## FACT complex subunit (I79_015425), Cricetulus griseus

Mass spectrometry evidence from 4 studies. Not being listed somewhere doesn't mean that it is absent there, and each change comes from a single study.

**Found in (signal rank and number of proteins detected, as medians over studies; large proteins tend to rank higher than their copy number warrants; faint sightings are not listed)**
- CHO-K1GS cells  rank 440 of 4700 (1 study)
- CHO-K1 cells  rank 440 of 4400 (3 studies, 210 to 480)
- V79 cells  rank 920 of 2200 (1 study)